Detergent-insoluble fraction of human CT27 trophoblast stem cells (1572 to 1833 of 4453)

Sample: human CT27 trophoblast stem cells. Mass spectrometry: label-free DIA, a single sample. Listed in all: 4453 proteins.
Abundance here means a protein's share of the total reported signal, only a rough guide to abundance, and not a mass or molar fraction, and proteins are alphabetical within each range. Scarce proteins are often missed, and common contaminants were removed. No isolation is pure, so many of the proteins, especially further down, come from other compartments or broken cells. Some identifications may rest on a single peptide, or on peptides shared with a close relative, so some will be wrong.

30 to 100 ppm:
ABHD11: known location: mitochondrion; ACAA1: known location: peroxisome; ACAD9: known location: mitochondrion; ACHE: known location: synapse and secreted; ACOT9: known location: mitochondrion; ADAM9: known location: cell membrane and secreted; AFDN: known location: cell junction and adherens junction; ALDH4A1: known location: mitochondrion; ALDH9A1: known location: cytoplasm and cytosol; AP2S1: known location: cell membrane and membrane; ARGLU1: known location: nucleus and chromosome; ARHGDIA: known location: cytoplasm; ARHGEF39: known location: cell membrane; ARID2: known location: nucleus; ARL15; ARL6IP5: known location: endoplasmic reticulum and cell membrane; ASCC3: known location: nucleus and cytoplasm; ASPH: known location: endoplasmic reticulum and sarcoplasmic reticulum membrane; ATP5MG: known location: mitochondrion; ATP6AP2: known location: endoplasmic reticulum and lysosome; BCL7B; BMP2K: known location: nucleus; BRD7: known location: nucleus and chromosome; C1D: known location: nucleus and cytoplasm; CAAP1; CAD: known location: cytoplasm and nucleus; CAPG: known location: nucleus and cytoplasm; CAPRIN1: known location: cytoplasm and cytoplasmic ribonucleoprotein granule; CARS1: known location: cytoplasm.
CAST; CC2D1A: known location: cytoplasm and nucleus; CCDC47: known location: endoplasmic reticulum and rough endoplasmic reticulum membrane; CCDC59: known location: nucleus; CCDC9; CCT6A: known location: cytoplasm; CD151: known location: cell membrane; CDK11B: known location: cytoplasm and nucleus; CDK12: known location: nucleus; CHLSN: known location: secreted; CHMP1A: known location: cytoplasm and endosome membrane; CHMP2B: known location: cytoplasm and cytosol; CLIC1: known location: nucleus and cytoplasm; CLPX: known location: mitochondrion; CORO2A; COX7C: known location: mitochondrion; CPOX: known location: mitochondrion; CPSF4: known location: nucleus; CRAT: known location: endoplasmic reticulum and peroxisome; CSTF2T: known location: nucleus; CTR9: known location: nucleus; CTSH: known location: lysosome; CTSV: known location: lysosome; CTSZ: known location: lysosome; CYB5A: known location: endoplasmic reticulum and microsome membrane; DNAJA1: known location: membrane and cytoplasm; DNAJC17: known location: cytoplasm and nucleus; DOCK7: known location: cell projection and axon; DR1: known location: nucleus.
EHD4: known location: early endosome membrane and recycling endosome membrane; EHHADH: known location: peroxisome; EIF1AX: known location: cytoplasm; EIF3A: known location: cytoplasm; EIF3J: known location: cytoplasm; EMC1: known location: endoplasmic reticulum; EMC10: known location: endoplasmic reticulum and secreted; EPS8L2: known location: cytoplasm and cell projection; ESS2: known location: nucleus; EXOSC2: known location: cytoplasm and nucleus; FABP5: known location: cytoplasm and nucleus; FAM32A: known location: nucleus; FAM98A; GDI2: known location: cytoplasm and membrane; GJA1: known location: cell membrane and cell junction; GLS: known location: mitochondrion and cytoplasm; GMEB2: known location: nucleus and cytoplasm; GNB2: known location: cytoplasm and perinuclear region; GNS: known location: lysosome; GPRC5C: known location: cell membrane and cytoplasmic vesicle membrane; GTF3C1: known location: nucleus; H1-10: known location: nucleus and chromosome; HMBOX1: known location: nucleus and cytoplasm; HMGN3: known location: nucleus; HMOX1: known location: endoplasmic reticulum; HSD17B12: known location: endoplasmic reticulum; IARS2: known location: mitochondrion; ILK: known location: cell junction and focal adhesion; IMPDH2: known location: cytoplasm and nucleus.
INO80: known location: cytoplasm and nucleus; INTS3: known location: nucleus and cytoplasm; ITIH5: known location: secreted; ITPRID2: known location: cytoplasm; JPH2: known location: cell membrane and sarcoplasmic reticulum membrane; JPT1: known location: nucleus and cytoplasm; JPT2: known location: cytoplasm and nucleus; KGD4: known location: mitochondrion; KIAA2013: known location: membrane; KIF2C: known location: cytoplasm and cytoskeleton; KIF5B: known location: cytoplasm and cytoskeleton; KPNA4: known location: cytoplasm and nucleus; L3MBTL3: known location: nucleus; LAMB3: known location: secreted and extracellular space; LAMP1: known location: lysosome and endosome membrane; LAMP2: known location: lysosome and endosome membrane; LAP3: known location: cytoplasm; LARP1: known location: cytoplasm and cytoplasmic granule; LLGL2: known location: cytoplasm; LRRC1: known location: cytoplasm and membrane; LRRFIP1: known location: nucleus and cytoplasm; LSM6: known location: cytoplasm and nucleus; LSR: known location: cell membrane and cell junction; LUZP1: known location: cytoplasm and cytoskeleton; MAP4K4: known location: cytoplasm; MAP7D1: known location: cytoplasm and cytoskeleton; MARS1: known location: cytoplasm and cytosol; MAVS: known location: mitochondrion and peroxisome; MBNL1: known location: nucleus and cytoplasm.
MCU: known location: mitochondrion; MICAL2: known location: nucleus and cytoplasm; MMTAG2; MORF4L1: known location: nucleus; MPST: known location: cytoplasm and mitochondrion; MPZL1: known location: membrane; MRGBP: known location: nucleus; MRPL14: known location: mitochondrion; MRPL16: known location: mitochondrion; MRPL4: known location: mitochondrion; MRPL45: known location: mitochondrion; MRPL47: known location: mitochondrion; MRPL48: known location: mitochondrion; MRPS11: known location: mitochondrion; MRPS16: known location: mitochondrion; MRPS18A: known location: mitochondrion; MRPS5: known location: mitochondrion; MRPS9: known location: mitochondrion; MTFR1L: known location: mitochondrion; MTHFD1: known location: cytoplasm; MTX3: known location: mitochondrion; MUL1: known location: mitochondrion and peroxisome; NAA15: known location: cytoplasm and nucleus; NDUFA12: known location: mitochondrion; NDUFA4: known location: mitochondrion; NDUFA6: known location: mitochondrion; NDUFAB1: known location: mitochondrion; NDUFB9: known location: mitochondrion; NFYA: known location: nucleus.
NHSL3; NIPBL: known location: nucleus and chromosome; NKTR: known location: cell membrane; NOL11: known location: nucleus and nucleolus; NOSIP: known location: cytoplasm and nucleus; NSD3: known location: nucleus and chromosome; NSRP1: known location: nucleus; NUCB1: known location: Golgi and cytoplasm; NUFIP2: known location: nucleus and cytoplasm; OPA1: known location: mitochondrion; OSBPL3: known location: endoplasmic reticulum and cytoplasm; OXA1L: known location: mitochondrion; P3H1: known location: endoplasmic reticulum and secreted; PAM16: known location: mitochondrion; PARD3: known location: cytoplasm and endomembrane system; PARD6B: known location: cytoplasm and cell membrane; PATZ1: known location: nucleus; PAWR: known location: cytoplasm and nucleus; PBX2: known location: nucleus; PCM1: known location: cytoplasm and cytoskeleton; PDCD6IP: known location: cytoplasm and cytosol; PEG10: known location: extracellular vesicle membrane and cytoplasm; PEG3: known location: nucleus and cytoplasm; PHF2: known location: nucleus and nucleolus; PKN2: known location: cytoplasm and nucleus; PLK1: known location: nucleus and chromosome; PLP2: known location: membrane; PMPCB: known location: mitochondrion; PNPLA6: known location: endoplasmic reticulum.
POLR2F: known location: nucleus and nucleolus; PPP2R1A: known location: cytoplasm and nucleus; PRAF2: known location: endosome membrane; PRR3; PRSS8: known location: cell membrane and secreted; PSMC3: known location: cytoplasm and nucleus; PSMC6: known location: cytoplasm and nucleus; PSMD3; PSMD4; PSMD6; PYM1: known location: cytoplasm and nucleus; RAB13: known location: cell membrane and cytoplasmic vesicle membrane; RAB21: known location: endoplasmic reticulum and Golgi; RAD18: known location: nucleus and cytoplasm; RASA1: known location: cytoplasm; RBM27: known location: cytoplasm and nucleus; RBM38: known location: cytoplasm and cytosol; RDH13: known location: mitochondrion; REPS1: known location: membrane and clathrin-coated pit; RFC3: known location: nucleus; RNF185: known location: mitochondrion and endoplasmic reticulum; RPUSD3: known location: mitochondrion; RRAS: known location: cell membrane; RTRAF: known location: nucleus and cytoplasm; RUNX1: known location: nucleus; S100A16: known location: nucleus and nucleolus; SAMD1: known location: nucleus and chromosome; SDHA: known location: mitochondrion; SDHB: known location: mitochondrion.
SEC24C: known location: cytoplasmic vesicle and copii-coated vesicle membrane; SEC31A: known location: cytoplasm and cytoplasmic vesicle; SEC61A1: known location: endoplasmic reticulum; SEPTIN11: known location: cytoplasm and cytoskeleton; SEPTIN9: known location: cytoplasm and cytoskeleton; SETD3: known location: cytoplasm and nucleus; SH3BP4: known location: membrane and clathrin-coated pit; SMC4: known location: nucleus and cytoplasm; SMN1: known location: nucleus and gem; SMPD4: known location: endoplasmic reticulum and Golgi; SNAP23: known location: cell membrane and synapse; SNRPG: known location: cytoplasm and cytosol; SNX18: known location: endomembrane system and endosome membrane; SORBS2: known location: cytoplasm and perinuclear region; SPCS3: known location: endoplasmic reticulum; SPINT2: known location: cell membrane and cytoplasm; SRPRA: known location: endoplasmic reticulum; STOM: known location: cell membrane and cytoplasm; STT3B: known location: endoplasmic reticulum; SYF2: known location: nucleus; TALDO1: known location: nucleus and cytoplasm; TARBP2: known location: cytoplasm and perinuclear region; TCEA1: known location: nucleus; TERF2: known location: nucleus and chromosome; TFAP2A: known location: nucleus; TIMM50: known location: mitochondrion and nucleus; TLN1: known location: cell projection and ruffle membrane; TMA16: known location: nucleus; TMCO1: known location: endoplasmic reticulum and Golgi.
TMEM209: known location: membrane and nucleus; TNPO1: known location: cytoplasm and nucleus; TOE1: known location: nucleus and nucleolus; TOMM5: known location: mitochondrion; TWSG1: known location: secreted; UACA: known location: nucleus and cytoplasm; UBAC2: known location: endoplasmic reticulum; UBE2N: known location: nucleus and cytoplasm; UBP1: known location: nucleus; UHRF2: known location: nucleus and chromosome; USP10: known location: cytoplasm and nucleus; USP36: known location: nucleus and nucleolus; USP6NL: known location: Golgi and cytoplasmic vesicle; USP7: known location: nucleus and cytoplasm; UTP25: known location: nucleus and nucleolus; VAMP3: known location: early endosome membrane and recycling endosome membrane; VCL: known location: cell membrane and cell junction; VTA1: known location: cytoplasm and endosome membrane; WDR55: known location: nucleus and nucleolus; XPR1: known location: cell membrane; YES1: known location: cell membrane and cytoplasm; YTHDF1: known location: cytoplasm and p-body; ZBTB10: known location: nucleus; ZC3H13: known location: nucleus and nucleoplasm; ZC3H15: known location: cytoplasm and nucleus; ZCCHC10; ZMYM3: known location: nucleus; ZNF143: known location: nucleus; ZNF384: known location: nucleus.
ZNF593: known location: nucleus and nucleolus.